**V5HCT7 – Putative grp-3 498 glycine rich family in Ixodes ricinus**

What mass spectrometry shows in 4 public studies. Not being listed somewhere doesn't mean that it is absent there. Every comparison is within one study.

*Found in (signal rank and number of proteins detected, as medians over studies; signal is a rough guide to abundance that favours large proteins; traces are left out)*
- midgut: #30 of 610 (2 studies, 27 to 34)
- eggs: #41 of 210 (1 study)
- hemocytes: #100 of 220 (1 study)

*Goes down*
- arginine kinase RNAi knockdown vs GFP control RNAi, in egg clutches of Ixodes ricinus females: 3.6× (n=3)